# SFK1 Protein SFK1 in Saccharomyces cerevisiae [P35735]

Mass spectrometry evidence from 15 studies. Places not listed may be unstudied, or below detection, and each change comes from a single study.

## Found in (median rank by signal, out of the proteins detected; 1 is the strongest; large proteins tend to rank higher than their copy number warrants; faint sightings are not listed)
- cultured cells | #2200 of 3800 (7 studies, 1900 to 3100)

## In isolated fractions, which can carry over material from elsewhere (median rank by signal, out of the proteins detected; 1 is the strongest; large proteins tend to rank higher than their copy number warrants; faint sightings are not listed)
- cultured cells, vacuolar membrane | #680 of 2600 (1 study)

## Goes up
- ups1Δ vs wild type, in Saccharomyces cerevisiae cells grown in synthetic complete glucose medium: 1.8-fold (n=4)
- 30 min recovery vs YPE growth, wild type, in Saccharomyces cerevisiae cells: 2.1-fold (n=3)
- 2 h recovery vs YPE growth, wild type, in Saccharomyces cerevisiae cells: 2.6-fold (n=3)
- spe1 deletion vs wild type, both under 6 h nitrogen starvation, in Saccharomyces cerevisiae BY4741 yeast cells: 2-fold (n=4)
- prior heat shock vs no heat shock, 20 h glucose starvation, in haploid Saccharomyces cerevisiae cells grown in SCD medium: 1.8-fold (n=4)

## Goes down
- Zeocin vs untreated, in wild-type cells, in chromatin fraction of alpha-factor G1-arrested Saccharomyces cerevisiae cells: 1.5-fold (n=3)
- 37 °C for 60 min vs 25 °C, wild type, in Saccharomyces cerevisiae cells: 2.4-fold (n=3)
- 37 °C for 60 min vs 25 °C, Hsf1-depleted Msn2/4-deleted cells, in Saccharomyces cerevisiae cells: 2.1-fold (n=3)
- Hsf1 depletion with Msn2/Msn4 deletion vs control strain, at 37 °C for 30 min, in Saccharomyces cerevisiae anchor-away strain cells: 1.9-fold (n=3)
- 8 mM DTT (2 h) vs untreated, in whole-cell homogenate of Saccharomyces cerevisiae (strain SSY122) cells grown in SCD medium: quantified only in untreated (n=3)

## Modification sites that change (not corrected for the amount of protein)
- S101 phosphorylation (P35735): 8 days of starvation vs exponential growth, both untreated, in Saccharomyces cerevisiae cells grown in SD medium: quantified only in day 8 untreated (n=3)
- S101 phosphorylation (P35735): heat shock vs exponential growth, both untreated, in Saccharomyces cerevisiae cells grown in SD medium: quantified only in heat shock untreated (n=3)